Title: Coiled-coil domain-containing protein 43 (Ccdc43) in Mus musculus

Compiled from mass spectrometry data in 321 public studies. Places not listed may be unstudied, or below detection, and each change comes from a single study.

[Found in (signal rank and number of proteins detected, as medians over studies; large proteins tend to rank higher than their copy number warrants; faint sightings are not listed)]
- lung adenocarcinoma cells  no. 220 of 5500 (1 study)
- posterior presomitic mesoderm  no. 900 of 7400 (1 study)
- anterior presomitic mesoderm  no. 1100 of 7500 (1 study)
- somites  no. 1200 of 7500 (1 study)
- mini-oocytes  no. 1500 of 6000 (1 study)
- reticulocytes  no. 890 of 1900 (1 study)
- renal proximal tubule cells  no. 950 of 2000 (1 study)
- pancreatic cancer cells  no. 1800 of 7100 (1 study)
- C2C12 myoblasts  no. 930 of 1700 (1 study)
- neuroblastoma tumor  no. 2100 of 8200 (2 studies, 1400 to 2700)
- mammary tumor cells  no. 1200 of 2700 (1 study)
- iKras PDAC cells  no. 1700 of 5100 (1 study)
- blastocyst  no. 1500 of 4300 (4 studies, 890 to 2300)
- BMA3.1A7 cells  no. 1700 of 5500 (1 study)
- cortex  no. 1900 of 6700 (1 study)
- small cell lung cancer cells  no. 1800 of 5700 (1 study)
- RAW264.7 cells  no. 1900 of 5700 (2 studies, 1800 to 1900)
- LM3 cells  no. 1900 of 5800 (1 study)
- tibialis anterior muscle  no. 1400 of 2800 (1 study)
- midbrain  no. 1900 of 5100 (1 study)
- muscle  no. 1600 of 3500 (1 study)
- skeletal muscle  no. 1600 of 3600 (13 studies, middle half 1500 to 2000)
- C2C12 cells  no. 2300 of 7200 (1 study)
- mast cells  no. 2200 of 6600 (1 study)
- diaphragm  no. 2100 of 6100 (1 study)
- neural stem cells  no. 2200 of 6000 (2 studies, 1800 to 2500)
- C2C12 myotubes  no. 1700 of 3600 (3 studies, 1000 to 4000)
- morula  no. 1800 of 4300 (2 studies, 1000 to 2700)
- hepatocytes  no. 2100 of 5800 (2 studies, 720 to 3600)
- gastrocnemius muscle  no. 1800 of 4100 (3 studies, 1300 to 1900)
- quadriceps muscle  no. 1600 of 3100 (3 studies, 1200 to 1900)
- activated splenocytes  no. 2100 of 5000 (1 study)
- podocytes  no. 2500 of 7400 (1 study)
- tenocytes  no. 2300 of 6200 (1 study)
- Hepa 1-6 cells  no. 2300 of 6100 (2 studies, 1100 to 3500)
- activated CD4+ T cells  no. 2000 of 4600 (2 studies, 1900 to 2100)
- cultured hippocampal neurons  no. 2000 of 4400 (1 study)
- gastruloids  no. 2200 of 5000 (1 study)
- intestine  no. 2800 of 7800 (2 studies, 1700 to 3800)
- soleus muscle  no. 2100 of 4500 (6 studies, 1300 to 2800)
- J774A.1 cells  no. 2400 of 5900 (1 study)
- thymus  no. 2800 of 8000 (1 study)
- pancreatic cancer organoids  no. 2300 of 5100 (1 study)
- Paneth cells (Mus musculus with Salmonella enterica)  no. 2200 of 4600 (1 study)
- embryonic stem cells  no. 2300 of 5000 (23 studies, middle half 1700 to 3100)
- embryonic fibroblasts  no. 2700 of 6400 (16 studies, middle half 2500 to 3800)
- peripheral nerve  no. 1800 of 2900 (1 study)
- immortalized bone marrow-derived macrophages  no. 2400 of 5400 (2 studies, 2000 to 2900)
- lung fibroblasts  no. 2800 of 7100 (1 study)
- rectus femoris muscle  no. 1700 of 2700 (1 study)
- CD4+ T cells  no. 2900 of 7100 (6 studies, 2000 to 3900)
- naive CD4+ T cells  no. 2200 of 4200 (2 studies, 1800 to 2700)
- sciatic nerve  no. 2800 of 6700 (4 studies, 2600 to 3700)
- pancreas  no. 3000 of 7400 (2 studies, 2200 to 3700)
- Paneth cells  no. 2400 of 4600 (1 study)
- cultured microglia  no. 3000 of 7000 (1 study)
- olfactory bulb  no. 2600 of 5200 (2 studies, 2000 to 3100)
- CLU177 cells  no. 2300 of 4100 (1 study)
- microglia  no. 2900 of 6700 (6 studies, 1600 to 4900)
- NIH-3T3 cells  no. 3000 of 6800 (2 studies, 2600 to 3300)
- intestinal crypts  no. 2300 of 4100 (1 study)
- forebrain  no. 3100 of 7600 (1 study)
- lens  no. 2000 of 3200 (1 study)
- pancreatic epithelial cells  no. 2700 of 5400 (1 study)
- liver sinusoidal endothelial cells  no. 2900 of 6500 (1 study)
- T cells  no. 3200 of 7400 (1 study)
- lymph node T cells  no. 3100 of 7000 (1 study)
- B16 cells  no. 2800 of 5600 (1 study)
- naive CD8+ T cells  no. 2400 of 4300 (1 study)
- bEnd.3 cells  no. 2800 of 5600 (1 study)
- pluripotent stem cells  no. 3200 of 7000 (1 study)
- muscle-tendon junction  no. 2200 of 3400 (1 study)
- thalamus  no. 3600 of 8800 (1 study)
- LLC cells  no. 2900 of 5500 (1 study)
- brain  no. 3200 of 6600 (17 studies, middle half 2400 to 4200)
- mIMCD-3 cells  no. 2800 of 5100 (2 studies)
- hippocampus  no. 3000 of 5800 (12 studies, middle half 2200 to 3500)
- spleen  no. 3600 of 8500 (4 studies, 2800 to 5000)
- BV-2 cells  no. 3100 of 6200 (3 studies, 2300 to 3500)
- hippocampal CA pyramidal cell layer  no. 2400 of 3800 (1 study)
- CGR8 cells  no. 3100 of 6000 (1 study)
- bone marrow-derived macrophages  no. 3200 of 6300 (6 studies, 2200 to 3600)
- CD8+ T cells  no. 3400 of 6800 (10 studies, middle half 2700 to 4100)
- brown adipose tissue  no. 3200 of 6000 (3 studies, 2800 to 3900)
- cerebellum  no. 3300 of 6600 (3 studies, 3300 to 3500)
- cerebral cortex  no. 3400 of 6800 (7 studies, 2000 to 3900)
- Ba/F3 cells  no. 3000 of 5300 (2 studies, 2800 to 3200)
- pancreatic islets  no. 3500 of 7200 (4 studies, 2900 to 5700)
- muscle stem cells  no. 3500 of 6900 (1 study)
- skin fibroblasts  no. 3100 of 5400 (1 study)
- submandibular gland  no. 2600 of 3900 (1 study)
- IMG microglial cells  no. 3700 of 7700 (2 studies, 3400 to 4100)
- MIN6 cells  no. 3800 of 8300 (1 study)
- dentate gyrus granule cell layer  no. 2600 of 3700 (1 study)
- neocortex  no. 3100 of 5100 (1 study)
- Neuro-2a cells  no. 3600 of 7200 (2 studies, 3100 to 4100)
- liver  no. 3400 of 6200 (31 studies, middle half 2900 to 3700)
- cardiac outflow tract  no. 3400 of 6200 (1 study)
- forearm bone  no. 3400 of 6400 (1 study)
- Th2 cells  no. 3600 of 7200 (2 studies, 2700 to 4600)
- sublingual gland  no. 2700 of 3900 (1 study)
- hematopoietic progenitor cells  no. 3500 of 6600 (1 study)
- kidney  no. 3600 of 6800 (7 studies, 2900 to 5500)
- B16-F10 cells  no. 3700 of 7400 (1 study)
- colon epithelial cells  no. 3400 of 6200 (2 studies, 2200 to 4700)
- natural killer cells  no. 2900 of 4600 (2 studies, 2700 to 3200)
- cortical neurons  no. 3600 of 6900 (3 studies, 2600 to 4800)
- lung  no. 3900 of 7900 (7 studies, 660 to 5300)
- head  no. 3300 of 5800 (1 study)
- MutuDC cells  no. 3500 of 6400 (1 study)
- spinal cord neural stem cells  no. 3200 of 5400 (1 study)
- striatum  no. 3700 of 7200 (4 studies, 1900 to 4500)
- hepatoma cells  no. 4200 of 8600 (1 study)
- stomach  no. 4000 of 8000 (2 studies, 2900 to 5200)
- embryonic cerebral cortex  no. 3500 of 6200 (2 studies, 2500 to 4500)
- heart  no. 3100 of 4700 (5 studies, 2700 to 4400)
- pelvis  no. 3600 of 6100 (1 study)
- corpus callosum  no. 3000 of 4500 (1 study)
- femur  no. 3600 of 6200 (1 study)
- right atrium  no. 3400 of 5500 (2 studies, 3200 to 3600)
- spinal cord stem cell cultures  no. 3200 of 4900 (1 study)
- peritoneal macrophages  no. 3800 of 6800 (1 study)
- glomerulus  no. 3600 of 6200 (2 studies, 3100 to 4200)
- primary myoblasts  no. 3600 of 6000 (1 study)
- left ventricle  no. 3300 of 4900 (1 study)
- cytotoxic T cells  no. 3800 of 6700 (4 studies, 3100 to 4100)
- ovary  no. 4200 of 7900 (1 study)
- colon  no. 4400 of 8800 (3 studies, 4000 to 5100)
- forebrain excitatory neurons  no. 3200 of 4700 (1 study)
- left atrium  no. 3400 of 5300 (2 studies, 3400 to 3500)
- γδT17 cells  no. 3700 of 6100 (1 study)
- small intestine  no. 3400 of 5200 (1 study)
- retinal progenitor cells  no. 3300 of 4700 (1 study)
- visceral adipose tissue  no. 3800 of 6300 (2 studies, 2300 to 5400)
- MEF cells  no. 3500 of 5100 (1 study)
- B cells  no. 3800 of 6000 (1 study)
- marginal zone B cells  no. 3400 of 4900 (1 study)
- splenic marginal zone B cells  no. 3400 of 4900 (1 study)
- spinal cord macrophages  no. 4500 of 8400 (1 study)
- prefrontal cortex  no. 3900 of 6200 (3 studies, 3200 to 3900)
- blood progenitor cells  no. 4500 of 8300 (1 study)
- ileum  no. 3900 of 6100 (1 study)
- embryo  no. 3800 of 5700 (1 study)
- ML-1 cells  no. 4300 of 7000 (1 study)
- AML cells  no. 3900 of 5600 (1 study)
- large intestine  no. 4400 of 7300 (1 study)
- hypothalamus  no. 4200 of 6700 (4 studies, 1900 to 4300)
- embryo head  no. 4500 of 7400 (1 study)
- astrocytes  no. 4200 of 6200 (1 study)
- kidney tubules  no. 4300 of 6600 (1 study)
- splenic red pulp macrophages  no. 4300 of 6400 (1 study)
- retina  no. 4700 of 7700 (1 study)
- glomeruli  no. 5300 of 9700 (1 study)
- kidney glomerulus  no. 5200 of 8800 (1 study)
- testis  no. 5200 of 8400 (3 studies, 3700 to 6500)
- hippocampal neurons  no. 4900 of 7300 (2 studies, 4400 to 5500)
- gonadal white adipocytes  no. 5000 of 7600 (1 study)
- brain endothelial cells  no. 4900 of 7200 (1 study)
- dorsal root ganglion  no. 5600 of 8800 (2 studies, 5000 to 6100)

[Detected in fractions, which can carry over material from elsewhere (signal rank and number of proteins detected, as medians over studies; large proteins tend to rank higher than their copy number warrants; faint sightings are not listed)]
- blood plasma, extracellular vesicles  no. 440 of 1500 (1 study)
- mesothelial cells, cytosol  no. 760 of 4200 (1 study)
- embryonic stem cells, nucleus  no. 1100 of 4200 (1 study)
- brain microvessels, microvascular fragments  no. 2300 of 9100 (1 study)

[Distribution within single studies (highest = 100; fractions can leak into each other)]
- blastocyst 100, morula 22, 8-cell embryo 10, late 1-cell embryo 6, down to 4-cell embryo 4
- skeletal muscle 100, liver 50, kidney 38, heart 35, down to spleen 17
- sciatic nerve 100, dorsal spinal cord 67, dorsal root ganglion 37
- fractions of neural stem cells: cytosol 100, whole 74, nucleus 28

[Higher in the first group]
- 8-cell embryo vs 4-cell embryo — mouse oocytes and preimplantation embryos — 2.4x (n=3)
- activated vs naive — primary B cells from mouse lymph nodes — 2.4x (n=3)
- LPS and IL-4 (24 h) vs naive — CD19+ B cells sorted from lymph nodes of adult C57BL/6 mice — 2.1x (n=3)
- TLR9 ligand added vs none, in wild-type B cells stimulated with anti-IgM and anti-CD40 — splenic CD23+ B cells from mice, purified and stimulated in vitro — 1.5x (n=4)
- TLR9 ligand added vs none, in Rock1 knockout B cells stimulated with anti-IgM and anti-CD40 — splenic CD23+ B cells from mice, purified and stimulated in vitro — 1.5x (n=4)
- anti-CD40 (40 h) vs naive — B cells purified from lymph nodes of adult C57BL/6 mice — 2.6x (n=3)
- anti-CD40 + IL-4 (40 h) vs naive — B cells purified from lymph nodes of adult C57BL/6 mice — 3.4x (n=3)
- anti-IgM (40 h) vs naive — B cells purified from lymph nodes of adult C57BL/6 mice — 2.2x (n=3)
- anti-IgM + anti-CD40 (40 h) vs naive — B cells purified from lymph nodes of adult C57BL/6 mice — 2.4x (n=3); this study has 2 more such comparisons
- blastocyst vs full-grown oocyte — blastocysts from C57BL/6J female x PWK/PhJ male mice, cultured in vitro from 8-cell embryos vs full-grown oocytes of C57BL/6J female mice — quantified only in Blastocyst (n=2)
- Usp30 knockout vs wild type, both restimulated with anti-CD3 for 4.5 h plus cycloheximide — in vitro activated cytotoxic T lymphocytes from mouse, maintained in IL-2 — 1.6x (n=4)
- 2i + LIF medium vs serum + LIF medium — 46C mouse embryonic stem cells — 1.8x (n=2)
- Lsd1 knockout vs wild type — mouse CCE embryonic stem cells — 1.4x (n=4)
- type 2 diabetes (DMSO vehicle) vs healthy control — hippocampus of adult mice — 2x (n=4)
- LPS (6 h) vs untreated — immortalized mouse macrophages (wild type) — 2.6x (n=3)
- LPS (24 h) vs untreated — immortalized mouse macrophages (wild type) — 2.5x (n=3)
- young plasma sEV injection vs PBS injection — kidney of 21-month-old male C57BL/6J mice — 1.4x (n=4)
- hepatocyte Tsc1 knockout with RagA GTP vs wild type — livers of adult female mice after 24 h fasting — 1.4x (n=4)
- hepatocyte-specific Atg7 knockout vs control — cytoplasmic fraction of livers from 3-month-old C57BL/6 mice — 2.3x
- hepatocyte Atg7 knockout with p62 T352A vs control — cytoplasmic fraction of livers from 3-month-old C57BL/6 mice — 2.5x
- IL-4 vs untreated — cultured primary mouse mast cells — 1.7x (n=4)
- IgE and IL-4 vs untreated — cultured primary mouse mast cells — 1.8x (n=4)
- morula vs 8-cell embryo — mouse oocytes and preimplantation embryos — 2.1x (n=3)
- valinomycin with oleic acid vs valinomycin alone — mouse NIH-3T3 fibroblasts — quantified only in Valinomycin + oleic acid (n=3)
- anoxia vs normoxia, both in soft collagen matrix — NIH 3T3 mouse fibroblasts embedded in 3D collagen type I matrices — 2.3x (n=3)

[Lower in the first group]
- methyl beta-cyclodextrin (6 h) vs vehicle — membrane fraction of bone marrow cells from INR leukemic mice cultured ex vivo — 1.7x (n=3)
- CD3/CD28 activation for 48 h vs non-stimulated, empty vector — primary CD4+ T cells from mice transduced with an empty vector — 1.7x (n=4)
- wild-type C. rodentium-attached cells (6 dpi) vs uninfected — EpCAM+ colonic epithelial cells sorted from distal colon of C57BL/6 mice — 1.6x (n=3)
- CRM12 C. rodentium-attached cells (6 dpi) vs uninfected — EpCAM+ colonic epithelial cells sorted from distal colon of C57BL/6 mice — 1.5x (n=3)
- C. rodentium-attached vs non-attached cells, wild-type infection at 6 dpi — EpCAM+ colonic epithelial cells sorted from distal colon of C57BL/6 mice — 1.7x (n=3)
- treated vs untreated — distal colon of mice — 1.6x (n=8)
- CYLD-deficient vs wild-type, day 3 of reprogramming — mouse embryonic fibroblasts and early iPSC colonies during reprogramming with Yamanaka factors — 2.6x (n=3)
- CYLD-deficient vs wild-type, day 4 of reprogramming — mouse embryonic fibroblasts and early iPSC colonies during reprogramming with Yamanaka factors — 3.5x (n=3)
- CLPP siRNA vs control, both treated with 1.5 mM IMT for 48 h — mouse embryonic fibroblasts — 1.8x (n=4)
- serum/LIF steady state vs 2iL ground state — mouse E14Tg2a embryonic stem cells — 3.8x (n=3)
- epiblast-like stem cells (72 h) vs 2iL ground state — mouse E14Tg2a embryonic stem cells — 2.9x (n=3)
- 2iL to serum/LIF for 1 day vs 2iL — mouse E14Tg2a embryonic stem cells — 1.9x (n=3)
- 2iL to serum/LIF for 3 days vs 2iL — mouse E14Tg2a embryonic stem cells — 2.4x (n=3); this study has 3 more such comparisons
- wild-type LSD1 rescue vs Lsd1 knockout — mouse CCE embryonic stem cells — 1.4x (n=4)
- catalytic-mutant LSD1 (A540E/K662A) rescue vs Lsd1 knockout — mouse CCE embryonic stem cells — 1.4x (n=4)
- 48 h vs 0 h — mouse embryonic stem cell-derived gastruloids — 1.6x (n=3)
- 96 h vs 0 h — mouse embryonic stem cell-derived gastruloids — 2x (n=3)
- 120 h vs 0 h — mouse embryonic stem cell-derived gastruloids — 1.8x (n=3)
- Rbm20 R636Q knock-in vs wild type — NP-40 soluble fraction of left ventricles of 14-17 week old mice — 1.5x (n=6)
- high-fat diet, L-NAME and chronic hypoxia vs standard chow diet — left ventricle of adult mice — 1.8x (n=5)
- Slc6a6 (TauT) knockout vs wild type — Lin-negative leukemia stem cells sorted from spleens of leukemic mice — 1.8x (n=5)
- osmotic stress (sucrose 450 mosm/L, 24 h) vs control medium, both mock transfected — mouse embryonic fibroblast (MEF) cells — 3.7x (n=5)
- osmotic stress (sucrose 450 mosm/L, 24 h) vs control medium, both Bpgm knockdown — mouse embryonic fibroblast (MEF) cells — 2.6x (n=5)
- postnatal day 15 vs day 10 — oocytes isolated from mouse ovaries — quantified only in P10 (n=6)
- 24 h 2D culture of primary hepatocytes vs whole liver — primary hepatocytes isolated from liver of adult male C57BL/6NTac mice and 2D-cultured vs liver of adult male C57BL/6NTac mice — 2.2x (n=8)
- early diplotene vs late pachytene spermatocytes — sorted male germ cells from mouse testis — quantified only in Late pachytene (n=3)

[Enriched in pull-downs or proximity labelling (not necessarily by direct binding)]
- astrocyte TurboID pull-down vs tdTomato control pull-down, both LPS-injected — streptavidin pull-downs of biotinylated proteins from cortex of adult mice with astrocyte-specific AAV expression — quantified only in TurboID LPS (n=3)

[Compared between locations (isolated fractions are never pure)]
- dorsal spinal cord vs dorsal root ganglia — Mus musculus — 1.8x higher (n=6)
- BFP-positive vs reporter-negative cells — FACS-sorted cells from mouse embryonic stem cell-derived gastruloids — 1.6x higher (n=3)
- nucleus vs whole cell input — mouse neural stem cells — 2.7x lower (n=4)
- nucleus vs cytosol — mouse neural stem cells — 3.7x lower (n=4)
- pDC vs cDC2 — Mus musculus — 1.6x higher (n=4)

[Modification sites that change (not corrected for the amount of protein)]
- T137 phosphorylation (Q9CR29): JAK2 V617F vs wild-type JAK2, both untreated — mouse Ba/F3 pro-B cells expressing JAK2 — 1.6x lower (n=4)
- T137 phosphorylation (Q9CR29): 30 min of epiblast-like cell induction vs untreated — mouse embryonic stem cells (E14TG2a) differentiated towards epiblast-like cells — 5.1x higher (n=4)
- T137 phosphorylation (Q9CR29): 32 °C vs 37 °C, both in 350 mOsm/l medium — quiescent primary lung fibroblasts from mice, grown to confluence in culture — 1.5x lower (n=2)